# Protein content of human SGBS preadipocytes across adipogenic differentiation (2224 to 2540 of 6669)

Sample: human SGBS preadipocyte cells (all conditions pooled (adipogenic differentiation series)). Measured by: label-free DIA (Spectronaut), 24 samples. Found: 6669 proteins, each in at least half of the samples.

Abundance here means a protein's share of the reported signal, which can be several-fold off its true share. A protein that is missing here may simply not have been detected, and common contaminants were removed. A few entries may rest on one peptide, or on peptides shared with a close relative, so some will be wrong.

PRTFDC1 (Phosphoribosyltransferase domain-containing protein 1): 51 ppm; PAPSS2 (Bifunctional 3'-phosphoadenosine 5'-phosphosulfate synthase 2): 51 ppm; COL12A1 (Collagen alpha-1(XII) chain): 51 ppm; MRPS18B (Small ribosomal subunit protein mS40): 51 ppm; TRNT1 (CCA tRNA nucleotidyltransferase 1, mitochondrial): 51 ppm; SDCBP (Syntenin-1): 51 ppm; MSRB3 (Methionine-R-sulfoxide reductase B3): 51 ppm; PEX19 (Peroxisomal biogenesis factor 19): 51 ppm; NDC1 (Nucleoporin NDC1): 51 ppm; COQ9 (Ubiquinone biosynthesis protein COQ9, mitochondrial): 51 ppm; DDHD2 (Triacylglycerol hydrolase DDHD2): 51 ppm; MAPK14 (Mitogen-activated protein kinase 14): 51 ppm; COMMD3 (COMM domain-containing protein 3): 51 ppm.
CNTNAP1 (Contactin-associated protein 1): 51 ppm; DDX23 (Probable ATP-dependent RNA helicase DDX23): 50 ppm; IRAG1 (Inositol 1,4,5-triphosphate receptor associated 1): 50 ppm, detected in 19 of 24; TACC2 (Transforming acidic coiled-coil-containing protein 2): 50 ppm; TRIP4 (Activating signal cointegrator 1): 50 ppm; HINT2 (Adenosine 5'-monophosphoramidase HINT2): 50 ppm; LAMA4 (Laminin subunit alpha-4): 50 ppm; NEU1 (Sialidase-1): 50 ppm; ENDOD1 (Endonuclease domain-containing 1 protein): 50 ppm; KPNA1 (Importin subunit alpha-5): 50 ppm; TUBGCP2 (Gamma-tubulin complex component 2): 50 ppm; MRPL4 (Large ribosomal subunit protein uL4m): 50 ppm; EHHADH (Peroxisomal bifunctional enzyme): 50 ppm.
GNPDA2 (Glucosamine-6-phosphate deaminase 2): 50 ppm; CISD1 (CDGSH iron-sulfur domain-containing protein 1): 50 ppm; GOSR2 (Golgi SNAP receptor complex member 2): 50 ppm; ALAD (Delta-aminolevulinic acid dehydratase): 50 ppm; VAMP2 (Vesicle-associated membrane protein 2): 50 ppm, detected in 23 of 24; SVIL (Supervillin): 50 ppm; MTDH (Protein LYRIC): 50 ppm; UBE2H (Ubiquitin-conjugating enzyme E2 H): 50 ppm; RIC8A (Chaperone Ric-8A): 50 ppm; ALDOC (Fructose-bisphosphate aldolase C): 50 ppm; EMC8 (ER membrane protein complex subunit 8): 50 ppm; SMIM11 (Small integral membrane protein 11): 50 ppm; NHLRC2 (NHL repeat-containing protein 2): 50 ppm.
COX7A2L (Cytochrome c oxidase subunit 7A2-like, mitochondrial): 50 ppm; DMAC2L (ATP synthase subunit s, mitochondrial): 50 ppm; RPRD1B (Regulation of nuclear pre-mRNA domain-containing protein 1B): 50 ppm; CSK (Tyrosine-protein kinase CSK): 50 ppm; TK2 (Thymidine kinase 2, mitochondrial): 50 ppm; OPA1 (Dynamin-like GTPase OPA1, mitochondrial): 50 ppm; SLC16A1 (Monocarboxylate transporter 1): 50 ppm; CHD4 (Isoform of Q14839, DNA helicase): 50 ppm; PTBP3 (Polypyrimidine tract-binding protein 3): 50 ppm; USP7 (Ubiquitin carboxyl-terminal hydrolase 7): 50 ppm; GSKIP (GSK3B-interacting protein): 50 ppm; RPA1 (Replication protein A 70 kDa DNA-binding subunit): 49 ppm; TRA2A (Transformer-2 protein homolog alpha): 49 ppm.
VPS25 (Vacuolar protein-sorting-associated protein 25): 49 ppm; PLCB3 (1-phosphatidylinositol 4,5-bisphosphate phosphodiesterase beta-3): 49 ppm; RRP12 (RRP12-like protein): 49 ppm; LYPLA2 (Acyl-protein thioesterase 2): 49 ppm; SMS (Spermine synthase): 49 ppm; ADAM9 (Disintegrin and metalloproteinase domain-containing protein 9): 49 ppm; IBA57 (Iron-sulfur cluster assembly factor IBA57, mitochondrial): 49 ppm; PPT1 (Palmitoyl-protein thioesterase 1): 49 ppm; GTPBP4 (GTP-binding protein 4): 49 ppm; NDUFA8 (NADH dehydrogenase [ubiquinone] 1 alpha subcomplex subunit 8): 49 ppm; RBPMS (RNA-binding protein with multiple splicing): 49 ppm; GCDH (Glutaryl-CoA dehydrogenase, mitochondrial): 49 ppm; MRE11 (Double-strand break repair protein MRE11): 49 ppm.
CNOT1 (CCR4-NOT transcription complex subunit 1): 49 ppm; ITPR1 (Inositol 1,4,5-trisphosphate-gated calcium channel ITPR1): 49 ppm; POGLUT3 (Protein O-glucosyltransferase 3): 49 ppm; PEX6 (Peroxisomal ATPase PEX6): 49 ppm; RDH14 (Retinol dehydrogenase 14): 49 ppm; CDK7 (Cyclin-dependent kinase 7): 49 ppm, detected in 22 of 24; UQCC3 (Ubiquinol-cytochrome-c reductase complex assembly factor 3): 49 ppm; MRPS35 (Small ribosomal subunit protein mS35): 49 ppm; PREP (Prolyl endopeptidase): 49 ppm; MCCC2 (Methylcrotonoyl-CoA carboxylase beta chain, mitochondrial): 49 ppm; SRSF10 (Serine/arginine-rich splicing factor 10): 49 ppm; ARHGEF7 (Isoform of Q14155, Rho guanine nucleotide exchange factor 7): 49 ppm; DLGAP4 (Disks large-associated protein 4): 49 ppm.
CTHRC1 (Collagen triple helix repeat-containing protein 1): 48 ppm; ADPGK (ADP-dependent glucokinase): 48 ppm; SHC1 (SHC-transforming protein 1): 48 ppm; OXSM (3-oxoacyl-[acyl-carrier-protein] synthase, mitochondrial): 48 ppm; NBAS (NBAS subunit of NRZ tethering complex): 48 ppm; COX5A (Cytochrome c oxidase subunit 5A, mitochondrial): 48 ppm; EPS15 (Epidermal growth factor receptor substrate 15): 48 ppm; DFFA (DNA fragmentation factor subunit alpha): 48 ppm; POLR2C (DNA-directed RNA polymerase II subunit RPB3): 48 ppm; SNX4 (Sorting nexin-4): 48 ppm; TRAPPC6B (Trafficking protein particle complex subunit 6B): 48 ppm; ABCB6 (ATP-binding cassette sub-family B member 6): 48 ppm; SWAP70 (Switch-associated protein 70): 48 ppm.
KLC2 (Kinesin light chain 2): 48 ppm; PPP1R2 (Protein phosphatase inhibitor 2): 48 ppm; WASL (Actin nucleation-promoting factor WASL): 48 ppm; ALG1 (Chitobiosyldiphosphodolichol beta-mannosyltransferase): 48 ppm; NHP2 (H/ACA ribonucleoprotein complex subunit 2): 48 ppm; MRPL39 (Large ribosomal subunit protein mL39): 48 ppm; PPP2R5A (Serine/threonine-protein phosphatase 2A 56 kDa regulatory subunit alpha isoform): 48 ppm; PWP1 (Periodic tryptophan protein 1 homolog): 48 ppm; SQSTM1 (Sequestosome-1): 48 ppm; MARCKSL1 (MARCKS-related protein): 48 ppm; CAMK1 (Calcium/calmodulin-dependent protein kinase type 1): 48 ppm; NUMBL (Numb-like protein): 48 ppm; LAMB2 (Laminin subunit beta-2): 48 ppm.
RECK (Reversion-inducing cysteine-rich protein with Kazal motifs): 48 ppm; DCTN4 (Dynactin subunit 4): 47 ppm; JPT1 (Jupiter microtubule associated homolog 1): 47 ppm; UNC45A (Protein unc-45 homolog A): 47 ppm; NPEPL1 (Probable aminopeptidase NPEPL1): 47 ppm; BCAS3 (BCAS3 microtubule associated cell migration factor): 47 ppm; HECTD4 (Isoform of Q9Y4D8, HECT domain-containing protein): 47 ppm; IRGQ (Immunity-related GTPase family Q protein): 47 ppm; SMARCE1 (SWI/SNF-related matrix-associated actin-dependent regulator of chromatin subfamily E member 1): 47 ppm; SCRIB (Protein scribble homolog): 47 ppm; MT-CO3 (Cytochrome c oxidase subunit 3): 47 ppm; MRPL17 (Large ribosomal subunit protein bL17m): 47 ppm; NPR2 (Atrial natriuretic peptide receptor 2): 47 ppm.
VPS4B (Vacuolar protein sorting-associated protein 4B): 47 ppm; RAB4B (Ras-related protein Rab-4B): 47 ppm; UBQLN1 (Ubiquilin-1): 47 ppm; LDLR (Low-density lipoprotein receptor): 47 ppm; NDUFC1 (NADH dehydrogenase [ubiquinone] 1 subunit C1, mitochondrial): 47 ppm; FAHD2A (Oxaloacetate tautomerase FAHD2A, mitochondrial): 47 ppm; SDC2 (Syndecan-2): 47 ppm; TBC1D5 (TBC1 domain family member 5): 47 ppm; RAP2C (Ras-related protein Rap-2c): 47 ppm; GPC6 (Glypican-6): 47 ppm; TMX2 (Thioredoxin-related transmembrane protein 2): 47 ppm; MRPL3 (Large ribosomal subunit protein uL3m): 47 ppm; LOXL2 (Lysyl oxidase homolog 2): 47 ppm.
MTHFD2 (Bifunctional methylenetetrahydrofolate dehydrogenase/cyclohydrolase, mitochondrial): 47 ppm; F11R (Junctional adhesion molecule A): 47 ppm, detected in 19 of 24; SMIM20 (Small integral membrane protein 20): 47 ppm, detected in 18 of 24; CASP1 (Caspase-1): 47 ppm; DARS2 (Aspartate--tRNA ligase, mitochondrial): 47 ppm; CDC42EP4 (Cdc42 effector protein 4): 47 ppm; HSPA13 (Heat shock 70 kDa protein 13): 47 ppm; ALG5 (Dolichyl-phosphate beta-glucosyltransferase): 47 ppm; EDF1 (Endothelial differentiation-related factor 1): 47 ppm; CASK (Peripheral plasma membrane protein CASK): 47 ppm; NFIA (Nuclear factor 1 A-type): 47 ppm; DDX3Y (ATP-dependent RNA helicase DDX3Y): 47 ppm; PSMD14 (26S proteasome non-ATPase regulatory subunit 14): 47 ppm.
KDSR (3-ketodihydrosphingosine reductase): 47 ppm; MPP1 (55 kDa erythrocyte membrane protein): 47 ppm; SULT1A1 (Sulfotransferase 1A1): 47 ppm; DIAPH1 (Protein diaphanous homolog 1): 47 ppm; MGAT2 (Alpha-1,6-mannosyl-glycoprotein 2-beta-N-acetylglucosaminyltransferase): 47 ppm; UBE2L6 (Ubiquitin/ISG15-conjugating enzyme E2 L6): 47 ppm, detected in 19 of 24; SLC12A4 (Solute carrier family 12 member 4): 47 ppm; TUBA4A (Tubulin alpha-4A chain): 47 ppm; PTCD3 (Small ribosomal subunit protein mS39): 46 ppm; CTNNB1 (Catenin beta-1): 46 ppm; ERLEC1 (Endoplasmic reticulum lectin 1): 46 ppm; RUFY3 (Protein RUFY3): 46 ppm; AIP (AH receptor-interacting protein): 46 ppm.
SLC35E1 (Solute carrier family 35 member E1): 46 ppm; PNMA3 (Paraneoplastic antigen Ma3): 46 ppm; UBL4A (Ubiquitin-like protein 4A): 46 ppm; MAPK1 (Mitogen-activated protein kinase 1): 46 ppm; TRAM1 (Translocating chain-associated membrane protein 1): 46 ppm; TCERG1 (Transcription elongation regulator 1): 46 ppm; PIGT (GPI-anchor transamidase component PIGT): 46 ppm; STAM2 (Signal transducing adapter molecule 2): 46 ppm; KLC4 (Kinesin light chain 4): 46 ppm; RBM3 (RNA-binding protein 3): 46 ppm; SPAG9 (C-Jun-amino-terminal kinase-interacting protein 4): 46 ppm; PRKCA (Protein kinase C alpha type): 46 ppm; CNPY3 (Protein canopy homolog 3): 46 ppm.
SNAP29 (Synaptosomal-associated protein 29): 46 ppm; PREPL (Prolyl endopeptidase-like): 46 ppm; HOOK3 (Protein Hook homolog 3): 46 ppm; PSPC1 (Paraspeckle component 1): 46 ppm; ABCB10 (ATP-binding cassette sub-family B member 10, mitochondrial): 46 ppm; ATP6AP1 (V-type proton ATPase subunit S1): 46 ppm; NAGLU (Alpha-N-acetylglucosaminidase): 46 ppm; EIF1 (Eukaryotic translation initiation factor 1): 46 ppm; EFTUD2 (116 kDa U5 small nuclear ribonucleoprotein component): 46 ppm; CYFIP1 (Cytoplasmic FMR1-interacting protein 1): 46 ppm; TP53BP1 (TP53-binding protein 1): 46 ppm; BNIP1 (Vesicle transport protein SEC20): 46 ppm; AMDHD2 (N-acetylglucosamine-6-phosphate deacetylase): 46 ppm.
EML4 (Echinoderm microtubule-associated protein-like 4): 46 ppm; PSMB9 (Proteasome subunit beta type-9): 46 ppm; SERPINF1 (Pigment epithelium-derived factor): 46 ppm; TOR1A (Torsin-1A): 46 ppm; TXNIP (Thioredoxin-interacting protein): 46 ppm, detected in 23 of 24; MRPS14 (Small ribosomal subunit protein uS14m): 45 ppm, detected in 23 of 24; SNRPF (Small nuclear ribonucleoprotein F): 45 ppm; ATG12 (Ubiquitin-like protein ATG12): 45 ppm; EIF4A3 (Eukaryotic initiation factor 4A-III): 45 ppm; GNG2 (Guanine nucleotide-binding protein G(I)/G(S)/G(O) subunit gamma-2): 45 ppm; MT-ND5 (NADH-ubiquinone oxidoreductase chain 5): 45 ppm; GOLGB1 (Golgin subfamily B member 1): 45 ppm; TMEM167A (Protein kish-A): 45 ppm.
PELO (Protein pelota homolog): 45 ppm; MYO5A (Unconventional myosin-Va): 45 ppm; FHL3 (Four and a half LIM domains protein 3): 45 ppm; CDKN2A (Cyclin-dependent kinase inhibitor 2A): 45 ppm; SNX9 (Sorting nexin-9): 45 ppm; TRIP6 (Thyroid receptor-interacting protein 6): 45 ppm; DHODH (Dihydroorotate dehydrogenase (quinone), mitochondrial): 45 ppm; OGFR (Opioid growth factor receptor): 45 ppm; IDH3B (Isocitrate dehydrogenase [NAD] subunit beta, mitochondrial): 45 ppm; CASP8 (Caspase-8): 45 ppm; CSTF2 (Cleavage stimulation factor subunit 2): 45 ppm; MRPL50 (Large ribosomal subunit protein mL50): 45 ppm; BLM (RecQ-like DNA helicase BLM): 45 ppm.
PDPR (Pyruvate dehydrogenase phosphatase regulatory subunit, mitochondrial): 45 ppm; DYNLT3 (Dynein light chain Tctex-type 3): 45 ppm; TIMP1 (Metalloproteinase inhibitor 1): 45 ppm, detected in 20 of 24; FAM177A1 (Protein FAM177A1): 45 ppm, detected in 22 of 24; NUP58 (Nucleoporin p58/p45): 45 ppm; PITPNA (Phosphatidylinositol transfer protein alpha isoform): 45 ppm; ALDH16A1 (Aldehyde dehydrogenase family 16 member A1): 45 ppm; UCHL3 (Ubiquitin carboxyl-terminal hydrolase isozyme L3): 45 ppm; SRRM2 (Serine/arginine repetitive matrix protein 2): 45 ppm; HSP90AB4P (Putative heat shock protein HSP 90-beta 4): 45 ppm, detected in 20 of 24; WASH3P/WASH2P (Putative WAS protein family homolog 3): 45 ppm; ERC1 (ELKS/Rab6-interacting/CAST family member 1): 45 ppm; PLXND1 (Plexin-D1): 45 ppm.
KIF21A (Kinesin-like protein KIF21A): 45 ppm, detected in 21 of 24; ERGIC2 (Endoplasmic reticulum-Golgi intermediate compartment protein 2): 44 ppm; TRIP10 (Cdc42-interacting protein 4): 44 ppm; SAP18 (Histone deacetylase complex subunit SAP18): 44 ppm; ARGLU1 (Arginine and glutamate-rich protein 1): 44 ppm; TSFM (Elongation factor Ts, mitochondrial): 44 ppm; LTN1 (E3 ubiquitin-protein ligase listerin): 44 ppm; GPT2 (Alanine aminotransferase 2): 44 ppm; B2M (Beta-2-microglobulin): 44 ppm; ECHDC3 (Enoyl-CoA hydratase domain-containing protein 3, mitochondrial): 44 ppm; TMEM123 (Porimin): 44 ppm, detected in 23 of 24; RIOK1 (Serine/threonine-protein kinase RIO1): 44 ppm; SRP72 (Signal recognition particle subunit SRP72): 44 ppm.
CDIPT (CDP-diacylglycerol--inositol 3-phosphatidyltransferase): 44 ppm; MIPEP (Mitochondrial intermediate peptidase): 44 ppm; PLPP3 (Phospholipid phosphatase 3): 44 ppm, detected in 21 of 24; NAE1 (NEDD8-activating enzyme E1 regulatory subunit): 44 ppm; MOB4 (MOB-like protein phocein): 44 ppm; HAGH (Hydroxyacylglutathione hydrolase, mitochondrial): 44 ppm; RAB8B (Ras-related protein Rab-8B): 44 ppm; BPGM (Bisphosphoglycerate mutase): 44 ppm; UBLCP1 (Ubiquitin-like domain-containing CTD phosphatase 1): 44 ppm; SAE1 (SUMO-activating enzyme subunit 1): 44 ppm; ARPIN (Arpin): 44 ppm; SLFN5 (Schlafen family member 5): 44 ppm; COQ8A (Atypical kinase COQ8A, mitochondrial): 44 ppm, detected in 22 of 24.
NMT1 (Glycylpeptide N-tetradecanoyltransferase 1): 44 ppm, detected in 23 of 24; FGF2 (Fibroblast growth factor 2): 44 ppm; GNPNAT1 (Glucosamine 6-phosphate N-acetyltransferase): 44 ppm; SCPEP1 (Retinoid-inducible serine carboxypeptidase): 44 ppm; RCL1 (RNA 3'-terminal phosphate cyclase-like protein): 44 ppm; PPP2R5D (Serine/threonine-protein phosphatase 2A 56 kDa regulatory subunit delta isoform): 44 ppm; LRBA (Isoform of P50851, Lipopolysaccharide-responsive and beige-like anchor protein): 44 ppm; YES1 (Tyrosine-protein kinase Yes): 44 ppm; ARL2 (ADP-ribosylation factor-like protein 2): 44 ppm; RBM24/RBM38 (RNA-binding protein 24): 44 ppm, detected in 19 of 24; CREB1 (Cyclic AMP-responsive element-binding protein 1): 44 ppm; DCPS (m7GpppX diphosphatase): 44 ppm; GPN1 (GPN-loop GTPase 1): 44 ppm.
TXNDC9 (Thioredoxin domain-containing protein 9): 44 ppm; JTB (Protein JTB): 44 ppm; RBM25 (RNA-binding protein 25): 44 ppm; DLG1 (Disks large homolog 1): 44 ppm; TBL1XR1 (F-box-like/WD repeat-containing protein TBL1XR1): 44 ppm; NPM3 (Nucleoplasmin-3): 44 ppm, detected in 21 of 24; VWA8 (von Willebrand factor A domain-containing protein 8): 43 ppm; FARP2 (Isoform of O94887, FA domain-containing protein): 43 ppm; UBE2Z (Ubiquitin-conjugating enzyme E2 Z): 43 ppm; WDR44 (WD repeat-containing protein 44): 43 ppm; SREK1 (Splicing regulatory glutamine/lysine-rich protein 1): 43 ppm; CDC34 (Ubiquitin-conjugating enzyme E2 R1): 43 ppm; GOLT1B (Vesicle transport protein GOT1B): 43 ppm.
EFHD2 (EF-hand domain-containing protein D2): 43 ppm; FDFT1 (Squalene synthase): 43 ppm; FNDC3A (Fibronectin type-III domain-containing protein 3A): 43 ppm; ATP6AP2 (Renin receptor): 43 ppm; SRRT (Serrate RNA effector molecule homolog): 43 ppm; PYCR1 (Pyrroline-5-carboxylate reductase 1, mitochondrial): 43 ppm; COQ6 (Ubiquinone biosynthesis monooxygenase COQ6, mitochondrial): 43 ppm; APIP (Methylthioribulose-1-phosphate dehydratase): 43 ppm; ISCA2 (Iron-sulfur cluster assembly 2 homolog, mitochondrial): 43 ppm; RBFA (Putative ribosome-binding factor A, mitochondrial): 43 ppm, detected in 19 of 24; DDI2 (Protein DDI1 homolog 2): 43 ppm; CYTH3 (Cytohesin-3): 43 ppm, detected in 22 of 24; SLC1A3 (Excitatory amino acid transporter 1): 43 ppm, detected in 21 of 24.
TOR1AIP1 (Torsin-1A-interacting protein 1): 43 ppm; FXR1 (RNA-binding protein FXR1): 43 ppm; SERPINB9 (Serpin B9): 43 ppm; ITM2B (Integral membrane protein 2B): 43 ppm; AP3B2 (AP-3 complex subunit beta-2): 43 ppm; ARMC1 (Armadillo repeat-containing protein 1): 42 ppm; EHD3 (EH domain-containing protein 3): 42 ppm; ALG6 (Dolichyl pyrophosphate Man9GlcNAc2 alpha-1,3-glucosyltransferase): 42 ppm; NIPSNAP2 (Protein NipSnap homolog 2): 42 ppm; NID2 (Nidogen-2): 42 ppm; MCTS1 (Malignant T-cell-amplified sequence 1): 42 ppm; GBP1 (Guanylate-binding protein 1): 42 ppm; MANBA (Beta-mannosidase): 42 ppm.
SNRNP70 (U1 small nuclear ribonucleoprotein 70 kDa): 42 ppm; CRYL1 (Lambda-crystallin homolog): 42 ppm; NDUFAF5 (Arginine-hydroxylase NDUFAF5, mitochondrial): 42 ppm, detected in 23 of 24; BLTP3B (Bridge-like lipid transfer protein family member 3B): 42 ppm; HIKESHI (Protein Hikeshi): 42 ppm; TOP1 (DNA topoisomerase 1): 42 ppm; GK (Glycerol kinase): 42 ppm; LHPP (Phospholysine phosphohistidine inorganic pyrophosphate phosphatase): 42 ppm; INF2 (Inverted formin-2): 42 ppm; TAPBP (Tapasin): 42 ppm; LARP1 (La-related protein 1): 42 ppm; ABHD12 (Lysophosphatidylserine lipase ABHD12): 42 ppm; ABCB8 (Mitochondrial potassium channel ATP-binding subunit): 42 ppm.
ARIH1 (E3 ubiquitin-protein ligase ARIH1): 42 ppm; LZIC (Protein LZIC): 42 ppm; NIF3L1 (NIF3-like protein 1): 42 ppm; CRELD1 (Protein disulfide isomerase CRELD1): 42 ppm; NMNAT1 (Nicotinamide/nicotinic acid mononucleotide adenylyltransferase 1): 42 ppm.